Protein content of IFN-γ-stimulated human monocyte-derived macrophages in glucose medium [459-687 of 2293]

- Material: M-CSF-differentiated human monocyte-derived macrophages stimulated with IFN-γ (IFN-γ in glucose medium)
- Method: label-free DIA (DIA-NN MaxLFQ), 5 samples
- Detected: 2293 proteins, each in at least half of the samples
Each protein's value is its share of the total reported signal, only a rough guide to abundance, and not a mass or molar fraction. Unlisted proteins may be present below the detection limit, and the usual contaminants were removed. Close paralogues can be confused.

| Rank | Gene | Description | Share (%) | Found in |
| --- | --- | --- | --- | --- |
| 459 | CFB | Complement factor B | 0.039 | 4/5 |
| 460 | APEH | Acylamino-acid-releasing enzyme | 0.038 | 5/5 |
| 461 | ATP6V0A1 | V-type proton ATPase 116 kDa subunit a 1 | 0.038 | 5/5 |
| 462 | ATP6V1C1 | V-type proton ATPase subunit C 1 | 0.038 | 5/5 |
| 463 | NONO | Non-POU domain-containing octamer-binding protein | 0.038 | 5/5 |
| 464 | XRCC5 | X-ray repair cross-complementing protein 5 | 0.038 | 5/5 |
| 465 | COMT | Catechol O-methyltransferase | 0.038 | 5/5 |
| 466 | RPL10A | Large ribosomal subunit protein uL1 | 0.038 | 5/5 |
| 467 | HYOU1 | Hypoxia up-regulated protein 1 | 0.038 | 5/5 |
| 468 | CPNE1 | Copine-1 | 0.037 | 5/5 |
| 469 | SERPING1 | Plasma protease C1 inhibitor | 0.037 | 5/5 |
| 470 | MYL6 | Myosin light polypeptide 6 | 0.037 | 5/5 |
| 471 | LONP1 | Lon protease homolog, mitochondrial | 0.037 | 5/5 |
| 472 | HNRNPD | Heterogeneous nuclear ribonucleoprotein D0 | 0.037 | 5/5 |
| 473 | IGFBP2 | Insulin-like growth factor-binding protein 2 | 0.037 | 5/5 |
| 474 | GNB4 | Guanine nucleotide-binding protein subunit beta-4 | 0.037 | 5/5 |
| 475 | SPTLC1 | Serine palmitoyltransferase 1 | 0.037 | 5/5 |
| 476 | TAP2 | Antigen peptide transporter 2 | 0.037 | 5/5 |
| 477 | CALU | Calumenin | 0.037 | 5/5 |
| 478 | HMOX1 | Heme oxygenase 1 | 0.037 | 5/5 |
| 479 | PLBD1 | Phospholipase B-like 1 | 0.037 | 5/5 |
| 480 | STT3A | Dolichyl-diphosphooligosaccharide--protein glycosyltransferase subunit STT3A | 0.037 | 5/5 |
| 481 | ALDOB | Fructose-bisphosphate aldolase B | 0.037 | 5/5 |
| 482 | GATM | Glycine amidinotransferase, mitochondrial | 0.036 | 5/5 |
| 483 | STXBP2 | Syntaxin-binding protein 2 | 0.036 | 5/5 |
| 484 | SMC1A | Structural maintenance of chromosomes protein 1A | 0.036 | 5/5 |
| 485 | XRCC6 | X-ray repair cross-complementing protein 6 | 0.036 | 5/5 |
| 486 | NDUFA5 | NADH dehydrogenase [ubiquinone] 1 alpha subcomplex subunit 5 | 0.036 | 5/5 |
| 487 | PLEKHO2 | Pleckstrin homology domain-containing family O member 2 | 0.036 | 5/5 |
| 488 | TFRC | Transferrin receptor protein 1 | 0.035 | 5/5 |
| 489 | CCT2 | T-complex protein 1 subunit beta | 0.035 | 5/5 |
| 490 | GSR | Glutathione reductase, mitochondrial | 0.035 | 5/5 |
| 491 | SACM1L | Phosphatidylinositol-3-phosphatase SAC1 | 0.035 | 5/5 |
| 492 | TPI1 | Triosephosphate isomerase | 0.035 | 5/5 |
| 493 | ABHD12 | Lysophosphatidylserine lipase ABHD12 | 0.035 | 5/5 |
| 494 | GNA13 | Guanine nucleotide-binding protein subunit alpha-13 | 0.035 | 5/5 |
| 495 | SP100 | Nuclear autoantigen Sp-100 | 0.035 | 5/5 |
| 496 | HNMT | Histamine N-methyltransferase | 0.035 | 5/5 |
| 497 | RPN2 | Dolichyl-diphosphooligosaccharide--protein glycosyltransferase subunit 2 | 0.035 | 5/5 |
| 498 | CNPY2 | Protein canopy homolog 2 | 0.035 | 5/5 |
| 499 | GLS | Glutaminase kidney isoform, mitochondrial | 0.035 | 5/5 |
| 500 | DHX9 | ATP-dependent RNA helicase A | 0.035 | 5/5 |
| 501 | PLOD1 | Procollagen-lysine,2-oxoglutarate 5-dioxygenase 1 | 0.034 | 5/5 |
| 502 | PGM2 | Phosphopentomutase | 0.034 | 5/5 |
| 503 | COPA | Coatomer subunit alpha | 0.034 | 5/5 |
| 504 | RACK1 | Small ribosomal subunit protein RACK1 | 0.034 | 5/5 |
| 505 | CAPN2 | Calpain-2 catalytic subunit | 0.034 | 5/5 |
| 506 | ARSB | Arylsulfatase B | 0.034 | 5/5 |
| 507 | MX2 | Interferon-induced GTP-binding protein Mx2 | 0.034 | 5/5 |
| 508 | LDHA | L-lactate dehydrogenase A chain | 0.034 | 5/5 |
| 509 | ACSL1 | Long-chain-fatty-acid--CoA ligase 1 | 0.033 | 5/5 |
| 510 | TXN | Thioredoxin | 0.033 | 5/5 |
| 511 | TMPO | Lamina-associated polypeptide 2, isoforms beta/gamma | 0.033 | 5/5 |
| 512 | RRAGC | Ras-related GTP-binding protein C | 0.033 | 5/5 |
| 513 | ILK | Scaffold protein ILK | 0.033 | 5/5 |
| 514 | SF3B3 | Splicing factor 3B subunit 3 | 0.033 | 5/5 |
| 515 | COPG1 | Coatomer subunit gamma-1 | 0.033 | 5/5 |
| 516 | ALDOC | Fructose-bisphosphate aldolase C | 0.033 | 5/5 |
| 517 | LTA4H | Leukotriene A-4 hydrolase | 0.033 | 5/5 |
| 518 | HADH | Hydroxyacyl-coenzyme A dehydrogenase, mitochondrial | 0.033 | 5/5 |
| 519 | SNX2 | Sorting nexin-2 | 0.033 | 5/5 |
| 520 | BUB3 | Mitotic checkpoint protein BUB3 | 0.033 | 5/5 |
| 521 | HNRNPUL2 | Heterogeneous nuclear ribonucleoprotein U-like protein 2 | 0.033 | 5/5 |
| 522 | DYNC1H1 | Cytoplasmic dynein 1 heavy chain 1 | 0.033 | 5/5 |
| 523 | CDH6 | Cadherin-6 | 0.033 | 5/5 |
| 524 | TRA2B | Transformer-2 protein homolog beta | 0.033 | 5/5 |
| 525 | IGFBP4 | Insulin-like growth factor-binding protein 4 | 0.033 | 5/5 |
| 526 | COL5A1 | Collagen alpha-1(V) chain | 0.033 | 5/5 |
| 527 | SRSF7 | Serine/arginine-rich splicing factor 7 | 0.032 | 5/5 |
| 528 | SUCLA2 | Succinate--CoA ligase [ADP-forming] subunit beta, mitochondrial | 0.032 | 5/5 |
| 529 | HNRNPK | Heterogeneous nuclear ribonucleoprotein K | 0.032 | 5/5 |
| 530 | HDHD5 | Haloacid dehalogenase-like hydrolase domain-containing 5 | 0.032 | 5/5 |
| 531 | COPE | Coatomer subunit epsilon | 0.032 | 5/5 |
| 532 | CKAP4 | Cytoskeleton-associated protein 4 | 0.032 | 5/5 |
| 533 | TMED7 | Transmembrane emp24 domain-containing protein 7 | 0.032 | 5/5 |
| 534 | NUTF2 | Nuclear transport factor 2 | 0.032 | 5/5 |
| 535 | AMY2A/AMY1B/AMY1C/… | Pancreatic alpha-amylase | 0.032 | 5/5 |
| 536 | ITGB1 | Integrin beta-1 | 0.032 | 5/5 |
| 537 | EZR | Ezrin | 0.032 | 5/5 |
| 538 | LSS | Lanosterol synthase | 0.032 | 5/5 |
| 539 | CPOX | Oxygen-dependent coproporphyrinogen-III oxidase, mitochondrial | 0.032 | 5/5 |
| 540 | ACTR1A | Alpha-centractin | 0.032 | 5/5 |
| 541 | PSMB4 | Proteasome subunit beta type-4 | 0.032 | 5/5 |
| 542 | ATP6V1H | V-type proton ATPase subunit H | 0.032 | 5/5 |
| 543 | PFAS | Phosphoribosylformylglycinamidine synthase | 0.032 | 5/5 |
| 544 | PTPN6 | Tyrosine-protein phosphatase non-receptor type 6 | 0.032 | 5/5 |
| 545 | RPS11 | Small ribosomal subunit protein uS17 | 0.032 | 5/5 |
| 546 | NAMPT | Nicotinamide phosphoribosyltransferase | 0.031 | 5/5 |
| 547 | H1-10 | Histone H1.10 | 0.031 | 5/5 |
| 548 | ANP32B | Acidic leucine-rich nuclear phosphoprotein 32 family member B | 0.031 | 5/5 |
| 549 | UQCRQ | Cytochrome b-c1 complex subunit 8 | 0.031 | 5/5 |
| 550 | MYL12B/MYL12A | Myosin regulatory light chain 12B | 0.031 | 5/5 |
| 551 | IDH3A | Isocitrate dehydrogenase [NAD] subunit alpha, mitochondrial | 0.031 | 5/5 |
| 552 | KCTD12 | BTB/POZ domain-containing protein KCTD12 | 0.031 | 5/5 |
| 553 | API5 | Apoptosis inhibitor 5 | 0.031 | 5/5 |
| 554 | PSMC5 | 26S proteasome regulatory subunit 8 | 0.031 | 5/5 |
| 555 | SDF2L1 | Stromal cell-derived factor 2-like protein 1 | 0.03 | 5/5 |
| 556 | LSP1 | Lymphocyte-specific protein 1 | 0.03 | 5/5 |
| 557 | AFG3L2 | Mitochondrial inner membrane m-AAA protease component AFG3L2 | 0.03 | 5/5 |
| 558 | FAHD1 | Oxaloacetate tautomerase FAHD1, mitochondrial | 0.03 | 5/5 |
| 559 | ATG7 | Ubiquitin-like modifier-activating enzyme ATG7 | 0.03 | 5/5 |
| 560 | DDX5 | Probable ATP-dependent RNA helicase DDX5 | 0.03 | 5/5 |
| 561 | CCDC168 | Leucine-rich repeat transmembrane protein CCDC168 | 0.03 | 4/5 |
| 562 | PMPCB | Mitochondrial-processing peptidase subunit beta | 0.03 | 5/5 |
| 563 | CALHM6 | Calcium homeostasis modulator protein 6 | 0.03 | 5/5 |
| 564 | PML | Protein PML | 0.03 | 5/5 |
| 565 | ALDH9A1 | 4-trimethylaminobutyraldehyde dehydrogenase | 0.03 | 5/5 |
| 566 | RAB8B | Ras-related protein Rab-8B | 0.029 | 5/5 |
| 567 | ATP6V0D1 | V-type proton ATPase subunit d 1 | 0.029 | 5/5 |
| 568 | IGF2R | Cation-independent mannose-6-phosphate receptor | 0.029 | 5/5 |
| 569 | NCL | Nucleolin | 0.029 | 5/5 |
| 570 | SRI | Sorcin | 0.029 | 5/5 |
| 571 | RPL21 | Large ribosomal subunit protein eL21 | 0.029 | 5/5 |
| 572 | SLC25A20 | Mitochondrial carnitine/acylcarnitine carrier protein | 0.029 | 4/5 |
| 573 | PTBP1 | Polypyrimidine tract-binding protein 1 | 0.029 | 5/5 |
| 574 | TMCO1 | Calcium load-activated calcium channel | 0.029 | 5/5 |
| 575 | SEC61A1 | Protein transport protein Sec61 subunit alpha isoform 1 | 0.029 | 5/5 |
| 576 | AKR1B1 | Aldo-keto reductase family 1 member B1 | 0.029 | 5/5 |
| 577 | ME1 | NADP-dependent malic enzyme | 0.029 | 5/5 |
| 578 | EIF6 | Eukaryotic translation initiation factor 6 | 0.029 | 5/5 |
| 579 | RCN1 | Reticulocalbin-1 | 0.029 | 5/5 |
| 580 | PI4K2A | Phosphatidylinositol 4-kinase type 2-alpha | 0.029 | 5/5 |
| 581 | RPL35A | Large ribosomal subunit protein eL33 | 0.029 | 4/5 |
| 582 | NDUFV1 | NADH dehydrogenase [ubiquinone] flavoprotein 1, mitochondrial | 0.029 | 5/5 |
| 583 | EIF4B | Eukaryotic translation initiation factor 4B | 0.029 | 5/5 |
| 584 | PLPBP | Pyridoxal phosphate homeostasis protein | 0.029 | 5/5 |
| 585 | ARF1 | ADP-ribosylation factor 1 | 0.029 | 5/5 |
| 586 | ARPC5 | Actin-related protein 2/3 complex subunit 5 | 0.029 | 5/5 |
| 587 | TCIRG1 | V-type proton ATPase 116 kDa subunit a 3 | 0.029 | 5/5 |
| 588 | RPL18A | Large ribosomal subunit protein eL20 | 0.028 | 5/5 |
| 589 | UQCRC2 | Cytochrome b-c1 complex subunit 2, mitochondrial | 0.028 | 5/5 |
| 590 | NANS | N-acetylneuraminate-9-phosphate synthase | 0.028 | 5/5 |
| 591 | PHB2 | Prohibitin-2 | 0.028 | 5/5 |
| 592 | SARNP | SAP domain-containing ribonucleoprotein | 0.028 | 5/5 |
| 593 | CYBA | Cytochrome b-245 light chain | 0.028 | 5/5 |
| 594 | ABHD16A | Phosphatidylserine lipase ABHD16A | 0.028 | 5/5 |
| 595 | TMEM33 | Transmembrane protein 33 | 0.028 | 5/5 |
| 596 | SURF4 | Surfeit locus protein 4 | 0.028 | 5/5 |
| 597 | MAGT1 | Dolichyl-diphosphooligosaccharide--protein glycosyltransferase subunit MAGT1 | 0.028 | 5/5 |
| 598 | FBP1 | Fructose-1,6-bisphosphatase 1 | 0.028 | 5/5 |
| 599 | PDHB | Pyruvate dehydrogenase E1 component subunit beta, mitochondrial | 0.028 | 5/5 |
| 600 | TPD52L2 | Tumor protein D54 | 0.027 | 5/5 |
| 601 | TCP1 | T-complex protein 1 subunit alpha | 0.027 | 5/5 |
| 602 | NSF | Vesicle-fusing ATPase | 0.027 | 5/5 |
| 603 | ATP5ME | ATP synthase F(0) complex subunit e, mitochondrial | 0.027 | 5/5 |
| 604 | SSR3 | Translocon-associated protein subunit gamma | 0.027 | 5/5 |
| 605 | TXNDC12 | Thioredoxin domain-containing protein 12 | 0.027 | 5/5 |
| 606 | EHD4 | EH domain-containing protein 4 | 0.027 | 5/5 |
| 607 | PPP1R18 | Phostensin | 0.027 | 5/5 |
| 608 | RPL7 | Large ribosomal subunit protein uL30 | 0.027 | 5/5 |
| 609 | ASAH1 | Acid ceramidase | 0.027 | 5/5 |
| 610 | ATP6V1E1 | V-type proton ATPase subunit E 1 | 0.027 | 5/5 |
| 611 | ADAMTS13 | A disintegrin and metalloproteinase with thrombospondin motifs 13 | 0.027 | 5/5 |
| 612 | SRP9 | Signal recognition particle 9 kDa protein | 0.027 | 5/5 |
| 613 | RRBP1 | Ribosome-binding protein 1 | 0.026 | 5/5 |
| 614 | APOL2 | Apolipoprotein L2 | 0.026 | 5/5 |
| 615 | RPL3 | Large ribosomal subunit protein uL3 | 0.026 | 5/5 |
| 616 | FAU | Ubiquitin-like FUBI-ribosomal protein eS30 fusion protein | 0.026 | 5/5 |
| 617 | NAP1L1 | Nucleosome assembly protein 1-like 1 | 0.026 | 5/5 |
| 618 | CHCHD3 | MICOS complex subunit MIC19 | 0.026 | 5/5 |
| 619 | VAPA | Vesicle-associated membrane protein-associated protein A | 0.026 | 5/5 |
| 620 | GBA1 | Lysosomal acid glucosylceramidase | 0.026 | 4/5 |
| 621 | ASS1 | Argininosuccinate synthase | 0.026 | 5/5 |
| 622 | KHDRBS1 | KH domain-containing, RNA-binding, signal transduction-associated protein 1 | 0.026 | 5/5 |
| 623 | ACLY | ATP-citrate synthase | 0.026 | 5/5 |
| 624 | MOGS | Mannosyl-oligosaccharide glucosidase | 0.026 | 5/5 |
| 625 | MYO1F | Unconventional myosin-If | 0.026 | 5/5 |
| 626 | VAMP8 | Vesicle-associated membrane protein 8 | 0.026 | 5/5 |
| 627 | PRKAR2A | cAMP-dependent protein kinase type II-alpha regulatory subunit | 0.026 | 5/5 |
| 628 | RDH11 | Retinol dehydrogenase 11 | 0.026 | 5/5 |
| 629 | PPA2 | Inorganic pyrophosphatase 2, mitochondrial | 0.026 | 5/5 |
| 630 | PMPCA | Mitochondrial-processing peptidase subunit alpha | 0.026 | 5/5 |
| 631 | CCT5 | T-complex protein 1 subunit epsilon | 0.026 | 5/5 |
| 632 | RAB6A | Ras-related protein Rab-6A | 0.026 | 5/5 |
| 633 | PSME2 | Proteasome activator complex subunit 2 | 0.025 | 5/5 |
| 634 | SLC25A1 | Tricarboxylate transport protein, mitochondrial | 0.025 | 5/5 |
| 635 | FUNDC2 | FUN14 domain-containing protein 2 | 0.025 | 5/5 |
| 636 | COL11A1 | Collagen alpha-1(XI) chain | 0.025 | 5/5 |
| 637 | CYB5R1 | NADH-cytochrome b5 reductase 1 | 0.025 | 5/5 |
| 638 | LAMTOR1 | Ragulator complex protein LAMTOR1 | 0.025 | 4/5 |
| 639 | RPS6 | Small ribosomal subunit protein eS6 | 0.025 | 5/5 |
| 640 | H6PD | GDH/6PGL endoplasmic bifunctional protein | 0.025 | 5/5 |
| 641 | CPM | Carboxypeptidase M | 0.025 | 5/5 |
| 642 | VASN | Vasorin | 0.025 | 3/5 |
| 643 | RAB21 | Ras-related protein Rab-21 | 0.025 | 5/5 |
| 644 | PCMT1 | Protein-L-isoaspartate(D-aspartate) O-methyltransferase | 0.025 | 5/5 |
| 645 | PCYOX1 | Prenylcysteine oxidase 1 | 0.025 | 5/5 |
| 646 | NDUFA9 | NADH dehydrogenase [ubiquinone] 1 alpha subcomplex subunit 9, mitochondrial | 0.025 | 5/5 |
| 647 | AP2A2 | AP-2 complex subunit alpha-2 | 0.025 | 5/5 |
| 648 | IDH3G | Isocitrate dehydrogenase [NAD] subunit gamma, mitochondrial | 0.025 | 5/5 |
| 649 | COX7A2 | Cytochrome c oxidase subunit 7A2, mitochondrial | 0.025 | 5/5 |
| 650 | CCT7 | T-complex protein 1 subunit eta | 0.025 | 5/5 |
| 651 | DDX17 | Probable ATP-dependent RNA helicase DDX17 | 0.024 | 5/5 |
| 652 | SMARCC2 | SWI/SNF complex subunit SMARCC2 | 0.024 | 5/5 |
| 653 | CACNA2D1 | Voltage-dependent calcium channel subunit alpha-2/delta-1 | 0.024 | 5/5 |
| 654 | RNASE1 | Ribonuclease pancreatic | 0.024 | 5/5 |
| 655 | NIBAN2 | Protein Niban 2 | 0.024 | 5/5 |
| 656 | PPP2R1A | Serine/threonine-protein phosphatase 2A 65 kDa regulatory subunit A alpha isoform | 0.024 | 5/5 |
| 657 | RPS3 | Small ribosomal subunit protein uS3 | 0.024 | 5/5 |
| 658 | CBR1 | Carbonyl reductase [NADPH] 1 | 0.024 | 5/5 |
| 659 | RPL10 | Large ribosomal subunit protein uL16 | 0.024 | 5/5 |
| 660 | EIF5A/EIF5AL1/EIF5A2 | Eukaryotic translation initiation factor 5A-1 | 0.024 | 5/5 |
| 661 | IL4I1 | L-amino-acid oxidase | 0.024 | 5/5 |
| 662 | GNAI3 | Guanine nucleotide-binding protein G(i) subunit alpha-3 | 0.024 | 5/5 |
| 663 | OPA1 | Dynamin-like GTPase OPA1, mitochondrial | 0.024 | 5/5 |
| 664 | ANXA7 | Annexin A7 | 0.024 | 5/5 |
| 665 | NCF2 | Neutrophil cytosol factor 2 | 0.024 | 5/5 |
| 666 | FLOT1 | Flotillin-1 | 0.024 | 5/5 |
| 667 | H3-3A | Histone H3.3 | 0.024 | 4/5 |
| 668 | YWHAE | 14-3-3 protein epsilon | 0.024 | 5/5 |
| 669 | PRKACA | cAMP-dependent protein kinase catalytic subunit alpha | 0.024 | 5/5 |
| 670 | USO1 | General vesicular transport factor p115 | 0.024 | 5/5 |
| 671 | NDUFB4 | NADH dehydrogenase [ubiquinone] 1 beta subcomplex subunit 4 | 0.024 | 4/5 |
| 672 | NCLN | BOS complex subunit NCLN | 0.024 | 5/5 |
| 673 | PARK7 | Parkinson disease protein 7 | 0.024 | 5/5 |
| 674 | MTHFD1 | C-1-tetrahydrofolate synthase, cytoplasmic | 0.024 | 5/5 |
| 675 | PTPN1 | Tyrosine-protein phosphatase non-receptor type 1 | 0.024 | 5/5 |
| 676 | SEPTIN2 | Septin-2 | 0.024 | 5/5 |
| 677 | RPL14 | Large ribosomal subunit protein eL14 | 0.023 | 5/5 |
| 678 | TOR1AIP1 | Torsin-1A-interacting protein 1 | 0.023 | 5/5 |
| 679 | RPS29 | Small ribosomal subunit protein uS14 | 0.023 | 5/5 |
| 680 | SNX12 | Sorting nexin-12 | 0.023 | 5/5 |
| 681 | ATP6AP1 | V-type proton ATPase subunit S1 | 0.023 | 5/5 |
| 682 | SYK | Tyrosine-protein kinase SYK | 0.023 | 5/5 |
| 683 | GALNT2 | Polypeptide N-acetylgalactosaminyltransferase 2 | 0.023 | 5/5 |
| 684 | NDUFS2 | NADH dehydrogenase [ubiquinone] iron-sulfur protein 2, mitochondrial | 0.023 | 5/5 |
| 685 | PC | Pyruvate carboxylase, mitochondrial | 0.023 | 5/5 |
| 686 | ACAD9 | Complex I assembly factor ACAD9, mitochondrial | 0.023 | 5/5 |
| 687 | RPS23 | Small ribosomal subunit protein uS12 | 0.023 | 5/5 |